## LOC100510917, Uncharacterized protein, Sus scrofa [I3LBL7]

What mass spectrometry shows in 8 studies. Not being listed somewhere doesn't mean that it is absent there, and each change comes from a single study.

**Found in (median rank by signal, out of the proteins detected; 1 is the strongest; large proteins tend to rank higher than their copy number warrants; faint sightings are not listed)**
* stomach pylorus: rank 170 of 3000 (1 study)
* endometrium: rank 1600 of 5100 (1 study)
* vocal fold: rank 1100 of 1600 (1 study)
* lung: rank 3800 of 6100 (1 study)

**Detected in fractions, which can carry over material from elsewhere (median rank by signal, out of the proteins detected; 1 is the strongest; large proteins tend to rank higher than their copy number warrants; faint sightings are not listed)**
* seminal plasma, extracellular vesicles: rank 160 of 1500 (4 studies, 28 to 260)